== Equus caballus LOC106783161, Sushi domain-containing protein [F6YWC0] ==

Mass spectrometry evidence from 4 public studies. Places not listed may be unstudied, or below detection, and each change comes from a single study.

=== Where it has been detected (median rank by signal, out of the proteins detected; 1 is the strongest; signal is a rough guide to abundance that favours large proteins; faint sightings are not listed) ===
- synovial fluid: no. 110 of 670 (1 study)
- common digital extensor tendon: no. 2000 of 3800 (1 study)
- articular cartilage: no. 1900 of 3000 (1 study)
- deep digital flexor tendon: no. 2200 of 3900 (1 study)
- superficial digital flexor tendon: no. 2700 of 4600 (1 study)

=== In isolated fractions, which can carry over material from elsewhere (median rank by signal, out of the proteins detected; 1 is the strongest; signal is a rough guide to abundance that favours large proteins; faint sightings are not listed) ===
- blood plasma, depleted of abundant proteins: no. 150 of 930 (1 study)